**Uncharacterized protein (Tc00.1047053506945.320), Trypanosoma cruzi**

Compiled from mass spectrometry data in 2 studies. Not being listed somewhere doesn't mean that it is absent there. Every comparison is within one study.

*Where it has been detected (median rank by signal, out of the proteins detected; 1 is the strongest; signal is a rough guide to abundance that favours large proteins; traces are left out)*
trypomastigotes	#530 of 3400 (1 study)
amastigotes	#660 of 4700 (1 study)
cultured cells	#430 of 1900 (1 study)
cultured cells	#500 of 1900 (1 study)
epimastigotes	#1700 of 7500 (1 study)